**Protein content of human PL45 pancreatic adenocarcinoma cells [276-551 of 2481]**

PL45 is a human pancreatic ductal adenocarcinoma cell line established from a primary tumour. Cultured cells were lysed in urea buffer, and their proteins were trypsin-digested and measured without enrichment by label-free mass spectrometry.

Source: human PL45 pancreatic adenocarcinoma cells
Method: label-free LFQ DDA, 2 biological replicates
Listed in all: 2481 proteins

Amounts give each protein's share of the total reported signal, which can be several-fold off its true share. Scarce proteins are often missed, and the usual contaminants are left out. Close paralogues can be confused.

| gene | name | abundance (%) | detected in |
| --- | --- | --- | --- |
| HADHB | Trifunctional enzyme subunit beta, mitochondrial | 0.061 | 2/2 |
| LAP3 | Cytosol aminopeptidase | 0.061 | 2/2 |
| RAB7A | Ras-related protein Rab-7a | 0.061 | 2/2 |
| RPL23A | Large ribosomal subunit protein uL23 | 0.061 | 2/2 |
| RARS1 | Arginine--tRNA ligase, cytoplasmic | 0.06 | 2/2 |
| BOLA2 | BolA-like protein 2 | 0.06 | 2/2 |
| CAND1 | Cullin-associated NEDD8-dissociated protein 1 | 0.06 | 2/2 |
| EIF2S1 | Eukaryotic translation initiation factor 2 subunit 1 | 0.06 | 2/2 |
| TJP1 | Tight junction protein 1 | 0.06 | 2/2 |
| RPL9 | Large ribosomal subunit protein uL6 | 0.06 | 2/2 |
| RPS20 | Small ribosomal subunit protein uS10 | 0.059 | 2/2 |
| COPA | Coatomer subunit alpha | 0.059 | 2/2 |
| FKBP3 | Peptidyl-prolyl cis-trans isomerase FKBP3 | 0.059 | 2/2 |
| RPN1 | Dolichyl-diphosphooligosaccharide--protein glycosyltransferase subunit 1 | 0.058 | 2/2 |
| XPO1 | Exportin-1 | 0.058 | 2/2 |
| RPL10 | Large ribosomal subunit protein uL16 | 0.058 | 2/2 |
| RPL11 | Large ribosomal subunit protein uL5 | 0.058 | 2/2 |
| RPS25 | Small ribosomal subunit protein eS25 | 0.058 | 2/2 |
| CACYBP | Calcyclin-binding protein | 0.058 | 2/2 |
| RPS14 | Small ribosomal subunit protein uS11 | 0.057 | 2/2 |
| HNRNPF | Heterogeneous nuclear ribonucleoprotein F | 0.057 | 2/2 |
| OLA1 | Obg-like ATPase 1 | 0.057 | 2/2 |
| RPL8 | Large ribosomal subunit protein uL2 | 0.056 | 2/2 |
| ITGB1 | Integrin beta-1 | 0.056 | 2/2 |
| CAPN2 | Calpain-2 catalytic subunit | 0.056 | 2/2 |
| HINT1 | Adenosine 5'-monophosphoramidase HINT1 | 0.056 | 2/2 |
| GARS1 | Glycine--tRNA ligase | 0.056 | 2/2 |
| RUVBL2 | RuvB-like 2 | 0.056 | 2/2 |
| PSMD11 | 26S proteasome non-ATPase regulatory subunit 11 | 0.056 | 2/2 |
| ST13/ST13P4/ST13P5 | Hsc70-interacting protein | 0.056 | 2/2 |
| CAPZB | F-actin-capping protein subunit beta | 0.056 | 2/2 |
| CAPNS1 | Calpain small subunit 1 | 0.055 | 2/2 |
| DDX17 | Probable ATP-dependent RNA helicase DDX17 | 0.055 | 2/2 |
| RPL32 | Large ribosomal subunit protein eL32 | 0.055 | 2/2 |
| PTMA | Prothymosin alpha | 0.055 | 1/2 |
| RPS7 | Small ribosomal subunit protein eS7 | 0.055 | 2/2 |
| H1-2 | Histone H1.2 | 0.055 | 2/2 |
| EIF3C/EIF3CL | Eukaryotic translation initiation factor 3 subunit C | 0.055 | 2/2 |
| UBE2N | Ubiquitin-conjugating enzyme E2 N | 0.055 | 2/2 |
| RBMX | RNA-binding motif protein, X chromosome | 0.054 | 2/2 |
| PPP2R1A | Serine/threonine-protein phosphatase 2A 65 kDa regulatory subunit A alpha isoform | 0.054 | 2/2 |
| RPS28 | Small ribosomal subunit protein eS28 | 0.053 | 2/2 |
| SLC25A3 | Solute carrier family 25 member 3 | 0.053 | 2/2 |
| RPL30 | Large ribosomal subunit protein eL30 | 0.053 | 2/2 |
| RPL36 | Large ribosomal subunit protein eL36 | 0.053 | 2/2 |
| STMN1 | Stathmin | 0.053 | 2/2 |
| SQSTM1 | Sequestosome-1 | 0.053 | 2/2 |
| PSMA5 | Proteasome subunit alpha type-5 | 0.052 | 2/2 |
| APRT | Adenine phosphoribosyltransferase | 0.052 | 2/2 |
| CBR1 | Carbonyl reductase [NADPH] 1 | 0.052 | 2/2 |
| PSMC6 | 26S proteasome regulatory subunit 10B | 0.051 | 2/2 |
| PRMT1 | Protein arginine N-methyltransferase 1 | 0.051 | 2/2 |
| DSTN | Destrin | 0.051 | 2/2 |
| HDLBP | Vigilin | 0.051 | 2/2 |
| ANXA4 | Annexin A4 | 0.051 | 2/2 |
| TUBA1C | Tubulin alpha-1C chain | 0.051 | 2/2 |
| ACAD9 | Complex I assembly factor ACAD9, mitochondrial | 0.051 | 2/2 |
| GOT2 | Aspartate aminotransferase, mitochondrial | 0.05 | 2/2 |
| RPS5 | Small ribosomal subunit protein uS7 | 0.05 | 2/2 |
| PRKCSH | Glucosidase 2 subunit beta | 0.05 | 2/2 |
| COPB2 | Coatomer subunit beta' | 0.05 | 2/2 |
| HMGA1 | High mobility group protein HMG-I/HMG-Y | 0.05 | 2/2 |
| MVP | Major vault protein | 0.05 | 2/2 |
| RBBP7 | Histone-binding protein RBBP7 | 0.049 | 2/2 |
| G6PD | Glucose-6-phosphate 1-dehydrogenase | 0.049 | 2/2 |
| PSMA6 | Proteasome subunit alpha type-6 | 0.049 | 2/2 |
| LMNB2 | Lamin-B2 | 0.049 | 2/2 |
| SSB | Lupus La protein | 0.049 | 2/2 |
| IFIT3 | Interferon-induced protein with tetratricopeptide repeats 3 | 0.049 | 2/2 |
| VAT1 | Synaptic vesicle membrane protein VAT-1 homolog | 0.049 | 2/2 |
| GMPS | GMP synthase [glutamine-hydrolyzing] | 0.049 | 2/2 |
| SERBP1 | SERPINE1 mRNA-binding protein 1 | 0.049 | 2/2 |
| GOT1 | Aspartate aminotransferase, cytoplasmic | 0.048 | 2/2 |
| ACTR3 | Actin-related protein 3 | 0.048 | 2/2 |
| SHMT2 | Serine hydroxymethyltransferase, mitochondrial | 0.048 | 2/2 |
| ILF2 | Interleukin enhancer-binding factor 2 | 0.048 | 2/2 |
| RHOA | Transforming protein RhoA | 0.048 | 2/2 |
| STAT1 | Signal transducer and activator of transcription 1-alpha/beta | 0.048 | 2/2 |
| HSPH1 | Heat shock protein 105 kDa | 0.048 | 2/2 |
| ATP1A1 | Sodium/potassium-transporting ATPase subunit alpha-1 | 0.048 | 2/2 |
| SF3B3 | Splicing factor 3B subunit 3 | 0.047 | 2/2 |
| NQO1 | NAD(P)H dehydrogenase [quinone] 1 | 0.047 | 2/2 |
| SEPTIN9 | Septin-9 | 0.047 | 2/2 |
| RPL13A/RPL13AP3 | Large ribosomal subunit protein uL13 | 0.047 | 2/2 |
| SERPINB6 | Serpin B6 | 0.047 | 2/2 |
| ATP2A2 | Sarcoplasmic/endoplasmic reticulum calcium ATPase 2 | 0.047 | 2/2 |
| HLA-B | HLA class I histocompatibility antigen, B alpha chain | 0.047 | 2/2 |
| TBCA | Tubulin-specific chaperone A | 0.047 | 2/2 |
| OTUB1 | Ubiquitin thioesterase OTUB1 | 0.047 | 2/2 |
| PFKP | ATP-dependent 6-phosphofructokinase, platelet type | 0.046 | 2/2 |
| SRSF1 | Serine/arginine-rich splicing factor 1 | 0.046 | 2/2 |
| RPL22 | Large ribosomal subunit protein eL22 | 0.046 | 2/2 |
| IMMT | MICOS complex subunit MIC60 | 0.046 | 2/2 |
| TRAP1 | Heat shock protein 75 kDa, mitochondrial | 0.046 | 2/2 |
| CAST | Calpastatin | 0.046 | 2/2 |
| PRDX2 | Peroxiredoxin-2 | 0.046 | 2/2 |
| IDH1 | Isocitrate dehydrogenase [NADP] cytoplasmic | 0.046 | 2/2 |
| UQCRC1 | Cytochrome b-c1 complex subunit 1, mitochondrial | 0.045 | 2/2 |
| IPO7 | Importin-7 | 0.045 | 2/2 |
| MYO1B | Unconventional myosin-Ib | 0.045 | 2/2 |
| SUPT16H | FACT complex subunit SPT16 | 0.045 | 2/2 |
| RTN4 | Reticulon-4 | 0.045 | 2/2 |
| PARP1 | Poly [ADP-ribose] polymerase 1 | 0.044 | 2/2 |
| RPL28 | Large ribosomal subunit protein eL28 | 0.044 | 2/2 |
| SRSF3 | Serine/arginine-rich splicing factor 3 | 0.044 | 2/2 |
| RPL24 | Large ribosomal subunit protein eL24 | 0.044 | 2/2 |
| ANXA5 | Annexin A5 | 0.044 | 2/2 |
| ECHS1 | Enoyl-CoA hydratase, mitochondrial | 0.043 | 2/2 |
| TMPO | Lamina-associated polypeptide 2, isoform alpha | 0.043 | 2/2 |
| CORO1C | Coronin-1C | 0.043 | 2/2 |
| GLRX3 | Glutaredoxin-3 | 0.043 | 2/2 |
| RANBP1 | Ran-specific GTPase-activating protein | 0.043 | 2/2 |
| RPL21 | Large ribosomal subunit protein eL21 | 0.043 | 2/2 |
| MCM4 | DNA replication licensing factor MCM4 | 0.042 | 2/2 |
| CALU | Calumenin | 0.042 | 2/2 |
| HNRNPAB | Heterogeneous nuclear ribonucleoprotein A/B | 0.042 | 2/2 |
| TJP2 | Tight junction protein 2 | 0.042 | 2/2 |
| RPS27 | Small ribosomal subunit protein eS27 | 0.042 | 2/2 |
| DHX15 | ATP-dependent RNA helicase DHX15 | 0.042 | 2/2 |
| MAP2K1 | Dual specificity mitogen-activated protein kinase kinase 1 | 0.042 | 2/2 |
| RPL31 | Large ribosomal subunit protein eL31 | 0.042 | 2/2 |
| DDX3X/DDX3Y | ATP-dependent RNA helicase DDX3X | 0.042 | 2/2 |
| RPS21 | Small ribosomal subunit protein eS21 | 0.041 | 2/2 |
| ETFB | Electron transfer flavoprotein subunit beta | 0.041 | 2/2 |
| RAB1A | Ras-related protein Rab-1A | 0.041 | 2/2 |
| ADK | Adenosine kinase | 0.041 | 2/2 |
| YWHAG | 14-3-3 protein gamma | 0.041 | 2/2 |
| ACAT1 | Acetyl-CoA acetyltransferase, mitochondrial | 0.041 | 2/2 |
| RCN1 | Reticulocalbin-1 | 0.041 | 2/2 |
| TNPO1 | Transportin-1 | 0.041 | 2/2 |
| RAD23B | UV excision repair protein RAD23 homolog B | 0.041 | 2/2 |
| ETFA | Electron transfer flavoprotein subunit alpha, mitochondrial | 0.041 | 2/2 |
| IPO5 | Importin-5 | 0.041 | 2/2 |
| FSCN1 | Fascin | 0.041 | 2/2 |
| RAB11B/RAB11A | Ras-related protein Rab-11B | 0.041 | 2/2 |
| TXNDC5 | Thioredoxin domain-containing protein 5 | 0.041 | 2/2 |
| CAD | Multifunctional protein CAD | 0.04 | 2/2 |
| HSD17B10 | 3-hydroxyacyl-CoA dehydrogenase type-2 | 0.04 | 2/2 |
| RPL23 | Large ribosomal subunit protein uL14 | 0.04 | 2/2 |
| SF3B2 | Splicing factor 3B subunit 2 | 0.04 | 2/2 |
| VARS1 | Valine--tRNA ligase | 0.04 | 2/2 |
| SRI | Sorcin | 0.04 | 2/2 |
| DDB1 | DNA damage-binding protein 1 | 0.04 | 2/2 |
| SSRP1 | FACT complex subunit SSRP1 | 0.04 | 2/2 |
| SF3B1 | Splicing factor 3B subunit 1 | 0.04 | 2/2 |
| HNRNPUL2 | Heterogeneous nuclear ribonucleoprotein U-like protein 2 | 0.04 | 2/2 |
| SNRPD2 | Small nuclear ribonucleoprotein Sm D2 | 0.04 | 2/2 |
| CAPG | Macrophage-capping protein | 0.04 | 2/2 |
| MAPRE1 | Microtubule-associated protein RP/EB family member 1 | 0.04 | 2/2 |
| FUBP1 | Far upstream element-binding protein 1 | 0.039 | 2/2 |
| COPG1 | Coatomer subunit gamma-1 | 0.039 | 2/2 |
| HYOU1 | Hypoxia up-regulated protein 1 | 0.039 | 2/2 |
| ACO2 | Aconitate hydratase, mitochondrial | 0.039 | 2/2 |
| SNRPB/SNRPN | Small nuclear ribonucleoprotein-associated proteins B and B' | 0.039 | 2/2 |
| BLTP3A | Bridge-like lipid transfer protein family member 3A | 0.039 | 1/2 |
| FABP5 | Fatty acid-binding protein 5 | 0.039 | 2/2 |
| HUWE1 | E3 ubiquitin-protein ligase HUWE1 | 0.038 | 2/2 |
| BLVRB | Flavin reductase (NADPH) | 0.038 | 2/2 |
| RAB6A | Ras-related protein Rab-6A | 0.038 | 2/2 |
| MTAP | S-methyl-5'-thioadenosine phosphorylase | 0.038 | 2/2 |
| DDX6 | Probable ATP-dependent RNA helicase DDX6 | 0.038 | 2/2 |
| TPM4 | Tropomyosin alpha-4 chain | 0.038 | 2/2 |
| SFN | 14-3-3 protein sigma | 0.038 | 2/2 |
| DLD | Dihydrolipoyl dehydrogenase, mitochondrial | 0.038 | 2/2 |
| LIMA1 | LIM domain and actin-binding protein 1 | 0.038 | 2/2 |
| RPL35 | Large ribosomal subunit protein uL29 | 0.037 | 2/2 |
| IGF2BP3 | Insulin-like growth factor 2 mRNA-binding protein 3 | 0.037 | 2/2 |
| SUMO2 | Small ubiquitin-related modifier 2 | 0.037 | 2/2 |
| SLC3A2 | Amino acid transporter heavy chain SLC3A2 | 0.037 | 2/2 |
| MCM2 | DNA replication licensing factor MCM2 | 0.037 | 2/2 |
| EFTUD2 | 116 kDa U5 small nuclear ribonucleoprotein component | 0.037 | 2/2 |
| KTN1 | Kinectin | 0.037 | 2/2 |
| SEPTIN2 | Septin-2 | 0.037 | 2/2 |
| COX4I1 | Cytochrome c oxidase subunit 4 isoform 1, mitochondrial | 0.037 | 2/2 |
| SLIRP | SRA stem-loop-interacting RNA-binding protein, mitochondrial | 0.037 | 2/2 |
| RPS6 | Small ribosomal subunit protein eS6 | 0.037 | 2/2 |
| PSMC2 | 26S proteasome regulatory subunit 7 | 0.037 | 2/2 |
| MCM3 | DNA replication licensing factor MCM3 | 0.037 | 2/2 |
| GTF2I | General transcription factor II-I | 0.037 | 2/2 |
| ELAVL1 | ELAV-like protein 1 | 0.036 | 2/2 |
| ANXA7 | Annexin A7 | 0.036 | 2/2 |
| EPCAM | Epithelial cell adhesion molecule | 0.036 | 2/2 |
| TXNRD1 | Thioredoxin reductase 1, cytoplasmic | 0.036 | 2/2 |
| VPS35 | Vacuolar protein sorting-associated protein 35 | 0.036 | 2/2 |
| EIF3E | Eukaryotic translation initiation factor 3 subunit E | 0.036 | 2/2 |
| PNP | Purine nucleoside phosphorylase | 0.036 | 2/2 |
| GSPT1 | Eukaryotic peptide chain release factor GTP-binding subunit ERF3A | 0.036 | 2/2 |
| SNRPD3 | Small nuclear ribonucleoprotein Sm D3 | 0.036 | 2/2 |
| TACSTD2 | Tumor-associated calcium signal transducer 2 | 0.036 | 2/2 |
| EIF4H | Eukaryotic translation initiation factor 4H | 0.036 | 2/2 |
| ANPEP | Aminopeptidase N | 0.036 | 2/2 |
| MCM6 | DNA replication licensing factor MCM6 | 0.036 | 2/2 |
| CYB5B | Cytochrome b5 type B | 0.035 | 2/2 |
| PSMC3 | 26S proteasome regulatory subunit 6A | 0.035 | 2/2 |
| GART | Trifunctional purine biosynthetic protein adenosine-3 | 0.035 | 2/2 |
| EIF2S2 | Eukaryotic translation initiation factor 2 subunit 2 | 0.035 | 2/2 |
| FARSB | Phenylalanine--tRNA ligase beta subunit | 0.035 | 2/2 |
| ERP29 | Endoplasmic reticulum resident protein 29 | 0.035 | 2/2 |
| PYGB | Glycogen phosphorylase, brain form | 0.035 | 2/2 |
| MTPN | Myotrophin | 0.034 | 2/2 |
| EIF3I | Eukaryotic translation initiation factor 3 subunit I | 0.034 | 2/2 |
| RPL37A | Large ribosomal subunit protein eL43 | 0.034 | 2/2 |
| UBE2V1 | Ubiquitin-conjugating enzyme E2 variant 1 | 0.034 | 2/2 |
| PPL | Periplakin | 0.034 | 2/2 |
| FAU | Ubiquitin-like FUBI-ribosomal protein eS30 fusion protein | 0.033 | 2/2 |
| SCP2 | Sterol carrier protein 2 | 0.033 | 2/2 |
| PAK2 | Serine/threonine-protein kinase PAK 2 | 0.033 | 2/2 |
| EHD1 | EH domain-containing protein 1 | 0.033 | 2/2 |
| ACTR2 | Actin-related protein 2 | 0.033 | 2/2 |
| PPP2CA | Serine/threonine-protein phosphatase 2A catalytic subunit alpha isoform | 0.033 | 2/2 |
| ISG15 | Ubiquitin-like protein ISG15 | 0.033 | 2/2 |
| SEPTIN7 | Septin-7 | 0.033 | 2/2 |
| MCM5 | DNA replication licensing factor MCM5 | 0.033 | 2/2 |
| PDLIM5 | PDZ and LIM domain protein 5 | 0.033 | 2/2 |
| CD59 | CD59 glycoprotein | 0.033 | 2/2 |
| TPR | Nucleoprotein TPR | 0.033 | 2/2 |
| SLC25A24 | Mitochondrial adenyl nucleotide antiporter SLC25A24 | 0.033 | 2/2 |
| RPS24 | Small ribosomal subunit protein eS24 | 0.033 | 2/2 |
| RPL26L1 | Ribosomal protein uL24-like | 0.033 | 2/2 |
| ACP1 | Low molecular weight phosphotyrosine protein phosphatase | 0.032 | 2/2 |
| RAB5C | Ras-related protein Rab-5C | 0.032 | 2/2 |
| PSMB1 | Proteasome subunit beta type-1 | 0.032 | 2/2 |
| PSMA7 | Proteasome subunit alpha type-7 | 0.032 | 2/2 |
| VAPA | Vesicle-associated membrane protein-associated protein A | 0.032 | 2/2 |
| MCM7 | DNA replication licensing factor MCM7 | 0.032 | 2/2 |
| SRSF2 | Serine/arginine-rich splicing factor 2 | 0.032 | 2/2 |
| LCN2 | Neutrophil gelatinase-associated lipocalin | 0.032 | 2/2 |
| EIF6 | Eukaryotic translation initiation factor 6 | 0.032 | 2/2 |
| ITGB4 | Integrin beta-4 | 0.032 | 2/2 |
| NASP | Nuclear autoantigenic sperm protein | 0.032 | 2/2 |
| APEX1 | DNA repair nuclease/redox regulator APEX1 | 0.032 | 2/2 |
| HSP90AB2P | Putative heat shock protein HSP 90-beta 2 | 0.032 | 2/2 |
| AP2B1 | AP-2 complex subunit beta | 0.032 | 2/2 |
| AP1B1 | AP-1 complex subunit beta-1 | 0.032 | 2/2 |
| FAM120A | Constitutive coactivator of PPAR-gamma-like protein 1 | 0.031 | 2/2 |
| PSMA4 | Proteasome subunit alpha type-4 | 0.031 | 2/2 |
| MACROH2A1 | Core histone macro-H2A.1 | 0.031 | 2/2 |
| RCC1 | Regulator of chromosome condensation | 0.031 | 2/2 |
| PSMD13 | 26S proteasome non-ATPase regulatory subunit 13 | 0.031 | 2/2 |
| RPL38 | Large ribosomal subunit protein eL38 | 0.031 | 2/2 |
| ERH | Enhancer of rudimentary homolog | 0.031 | 2/2 |
| AIMP1 | Aminoacyl tRNA synthase complex-interacting multifunctional protein 1 | 0.031 | 2/2 |
| GFPT1 | Glutamine--fructose-6-phosphate aminotransferase [isomerizing] 1 | 0.031 | 2/2 |
| TPT1 | Translationally-controlled tumor protein | 0.031 | 2/2 |
| HSD17B4 | Peroxisomal multifunctional enzyme type 2 | 0.031 | 2/2 |
| PGM1 | Phosphoglucomutase-1 | 0.031 | 2/2 |
| DDX1 | ATP-dependent RNA helicase DDX1 | 0.03 | 2/2 |
| STRAP | Serine-threonine kinase receptor-associated protein | 0.03 | 2/2 |
| EIF3L | Eukaryotic translation initiation factor 3 subunit L | 0.03 | 2/2 |
| PYGL | Glycogen phosphorylase, liver form | 0.03 | 2/2 |
| MARS1 | Methionine--tRNA ligase, cytoplasmic | 0.03 | 2/2 |
| ELOB | Elongin-B | 0.03 | 2/2 |
| DUT | Deoxyuridine 5'-triphosphate nucleotidohydrolase, mitochondrial | 0.03 | 2/2 |
| PSME2 | Proteasome activator complex subunit 2 | 0.03 | 2/2 |
| ATP5PO | ATP synthase peripheral stalk subunit OSCP, mitochondrial | 0.03 | 2/2 |
| FBL | rRNA 2'-O-methyltransferase fibrillarin | 0.03 | 2/2 |
| TRIM25 | E3 ubiquitin/ISG15 ligase TRIM25 | 0.03 | 2/2 |
| TPD52L2 | Tumor protein D54 | 0.03 | 2/2 |
| RAB2A/RAB2B | Ras-related protein Rab-2A | 0.03 | 2/2 |
| MAP4 | Microtubule-associated protein 4 | 0.03 | 2/2 |
| CDK1 | Cyclin-dependent kinase 1 | 0.029 | 2/2 |
| DIAPH1 | Protein diaphanous homolog 1 | 0.029 | 2/2 |
| MTCH2 | Mitochondrial carrier homolog 2 | 0.029 | 2/2 |
| PDCD6IP | Programmed cell death 6-interacting protein | 0.029 | 2/2 |
| LARS1 | Leucine--tRNA ligase, cytoplasmic | 0.029 | 2/2 |
| NARS1 | Asparagine--tRNA ligase, cytoplasmic | 0.029 | 2/2 |
| CNDP2 | Cytosolic non-specific dipeptidase | 0.029 | 2/2 |
| CAPRIN1 | Caprin-1 | 0.029 | 2/2 |
| CAPZA1 | F-actin-capping protein subunit alpha-1 | 0.029 | 2/2 |
| COPB1 | Coatomer subunit beta | 0.029 | 2/2 |
| SRSF6 | Serine/arginine-rich splicing factor 6 | 0.029 | 2/2 |
| RNPEP | Aminopeptidase B | 0.029 | 2/2 |
| SMS | Spermine synthase | 0.029 | 2/2 |
| CAPZA2 | F-actin-capping protein subunit alpha-2 | 0.028 | 2/2 |
| PSMA3 | Proteasome subunit alpha type-3 | 0.028 | 2/2 |
| NSFL1C | NSFL1 cofactor p47 | 0.028 | 2/2 |